# cyclic-guanylate-specific phosphodiesterase (PA14_21190) in Pseudomonas aeruginosa

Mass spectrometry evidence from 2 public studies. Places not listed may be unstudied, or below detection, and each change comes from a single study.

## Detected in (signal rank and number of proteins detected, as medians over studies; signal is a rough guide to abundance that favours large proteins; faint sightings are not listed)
* pellicle biofilm	rank 1100 of 1800 (1 study)
* cultured cells	rank 1800 of 4400 (1 study)

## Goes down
* nutrient-replete growth vs 48 h nitrogen starvation, in Pseudomonas aeruginosa UCBPP-PA14 cells in MOPS minimal medium: 14x (n=4)